== pyruvate decarboxylase (LOC541919), Zea mays ==

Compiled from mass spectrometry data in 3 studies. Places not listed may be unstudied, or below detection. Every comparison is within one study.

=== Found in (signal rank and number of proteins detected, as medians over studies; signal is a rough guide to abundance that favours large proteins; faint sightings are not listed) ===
root | rank 80 of 1000 (2 studies, 55 to 110)
leaf | rank 420 of 1500 (1 study)
embryo | rank 570 of 1700 (1 study)
callus | rank 830 of 1400 (1 study)

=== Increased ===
PEG osmotic stress vs control in sensitive line — leaves of popcorn maize seedlings of the osmotic-sensitive inbred line 1877-3 — 2.1x (n=3)